SRPRA – SRP54 domain-containing protein in Gallus gallus

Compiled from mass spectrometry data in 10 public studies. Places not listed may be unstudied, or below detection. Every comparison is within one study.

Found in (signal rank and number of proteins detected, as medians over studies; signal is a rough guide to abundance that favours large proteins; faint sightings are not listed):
• bursa of Fabricius (Gallus gallus with Reticuloendotheliosis virus) [rank 620 of 5600 (1 study)]
• chondrogenic micromass culture [rank 1200 of 5900 (1 study)]
• embryonic fibroblasts [rank 790 of 2300 (1 study)]
• liver [rank 1400 of 5300 (1 study)]
• DT40 cells [rank 1400 of 5100 (2 studies, 1100 to 1700)]
• midbrain [rank 2500 of 5800 (1 study)]
• brain [rank 3400 of 6300 (1 study)]

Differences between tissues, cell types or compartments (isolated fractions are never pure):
• Gallus gallus embryo cells; migrasomes (collagen) vs cell body: 1.6× higher (n=3)

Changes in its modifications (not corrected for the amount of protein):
• S300 phosphorylation (A0A3Q3AVI8): chicken embryos (blastoderm); 4 h incubation at 37.8 °C vs diapause: 1.3× higher (n=3)